== CLOCK chromatin pull-down from mouse liver at ZT1 compared with control IgG ==

Adult C57BL/6N mouse livers were collected at ZT1, an hour after lights on, crosslinked, and used to prepare sheared nuclear chromatin. An antibody against CLOCK, the partner of BMAL1 in the core circadian transcription factor, was used to pull down associated proteins, and a non-specific IgG served as the control.

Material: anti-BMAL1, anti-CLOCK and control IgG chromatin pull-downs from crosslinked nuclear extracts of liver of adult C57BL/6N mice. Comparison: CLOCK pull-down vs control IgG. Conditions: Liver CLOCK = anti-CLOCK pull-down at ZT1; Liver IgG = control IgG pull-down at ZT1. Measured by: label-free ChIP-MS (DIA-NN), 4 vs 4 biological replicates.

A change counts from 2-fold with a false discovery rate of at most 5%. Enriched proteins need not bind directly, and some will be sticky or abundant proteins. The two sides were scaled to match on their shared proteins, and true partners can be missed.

Of 1642 proteins tested, 11 were enriched.

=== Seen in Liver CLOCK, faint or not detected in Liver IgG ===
  Clock – Circadian locomoter output cycles protein kaput: 4/4 replicates
  Npas2 – Neuronal PAS domain-containing protein 2: 4/4 replicates
  Cry1 – Cryptochrome-1: 4/4 replicates
  Pikfyve – 1-phosphatidylinositol 3-phosphate 5-kinase: 4/4 replicates
  Znf22 – Zinc finger protein 22: 4/4 replicates
  Per2 – Isoform of O54943, Period circadian clock 2: 4/4 replicates
  Cipc – CLOCK-interacting pacemaker: 4/4 replicates
  Erbin – Erbin: 4/4 replicates
  Cry2 – Cryptochrome-2: 4/4 replicates
  Per1 – Period circadian protein homolog 1: 4/4 replicates
  Kidins220 – Isoform of E9Q9B7, Kinase D-interacting substrate 220: 4/4 replicates

The enriched set is small and dominated by clock proteins: CLOCK itself, NPAS2, the repressors CRY1, CRY2, PER1 and PER2, and CIPC, a known CLOCK-interacting repressor. All of these were detected only in the CLOCK pull-down.